Arabidopsis thaliana IRP5 – Alba DNA/RNA-binding protein [Q9LP53]

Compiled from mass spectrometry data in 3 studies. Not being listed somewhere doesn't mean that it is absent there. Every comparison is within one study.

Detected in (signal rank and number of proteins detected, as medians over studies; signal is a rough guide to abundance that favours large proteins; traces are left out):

* seed | rank 2300 of 7800 (1 study)

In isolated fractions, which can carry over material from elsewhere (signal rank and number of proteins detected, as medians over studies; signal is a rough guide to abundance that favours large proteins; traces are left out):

* cell suspension culture, soluble fraction | rank 560 of 6000 (1 study)
* inflorescence, nuclei-enriched extract | rank 630 of 3200 (1 study)